RPN2B (26S proteasome non-ATPase regulatory subunit 1 homolog B), Arabidopsis thaliana [Q9MAT0]

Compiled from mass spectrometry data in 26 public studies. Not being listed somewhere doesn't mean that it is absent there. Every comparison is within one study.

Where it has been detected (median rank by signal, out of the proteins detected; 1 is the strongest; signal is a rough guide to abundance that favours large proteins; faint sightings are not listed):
* root; #1000 of 6600 (5 studies, 360 to 2500)
* cultured cells; #850 of 3500 (3 studies, 830 to 1200)
* seed; #2200 of 7800 (1 study)
* cell suspension culture; #2000 of 4800 (1 study)
* seedling; #2200 of 5400 (9 studies, middle half 1600 to 2400)
* leaf epidermis; #2100 of 3700 (1 study)
* whole plant; #2400 of 4900 (3 studies, 1400 to 7000)
* shoot; #2500 of 5200 (4 studies, 1400 to 3300)
* leaf epidermis (Arabidopsis thaliana with Fusarium graminearum); #2100 of 3600 (1 study)

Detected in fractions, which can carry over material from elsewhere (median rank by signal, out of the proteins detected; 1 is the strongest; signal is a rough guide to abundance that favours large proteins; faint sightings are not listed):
* seed, polysomes; #960 of 6400 (1 study)
* seed, monosomes; #990 of 5900 (1 study)
* cell suspension culture, soluble fraction; #1500 of 6000 (1 study)

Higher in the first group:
* rof1 rof2 double mutant Arabidopsis thaliana seedlings vs wild-type Arabidopsis thaliana seedlings; rof1 rof2 double mutant vs wild type, both at 22 °C: 2.1-fold (n=3)
* Arabidopsis thaliana plants; nitrogen starvation vs control with nitrogen, in atg5 knockout: 1.6-fold (n=4)

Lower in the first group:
* seeds of Arabidopsis thaliana accession Cvi-0; imbibed (48 h) vs after-ripened seeds, monosomal fraction: 2.6-fold (n=3)

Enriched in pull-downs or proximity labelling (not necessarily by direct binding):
* affinity purifications from Arabidopsis thaliana seedlings; PAG1 pull-down vs untagged Col-0 control, both without ATP: 38-fold (n=3)
* affinity purifications from Arabidopsis thaliana seedlings; RPT4a pull-down vs untagged Col-0 control, both without ATP: 210-fold (n=3)
* affinity purifications from Arabidopsis thaliana seedlings; RPT4b pull-down vs untagged Col-0 control, both without ATP: 120-fold (n=3)
* affinity purifications from Arabidopsis thaliana seedlings; PAG1 pull-down vs untagged Col-0 control, both with ATP: 250-fold (n=3)
* affinity purifications from Arabidopsis thaliana seedlings; RPT4a pull-down vs untagged Col-0 control, both with ATP: 530-fold (n=3)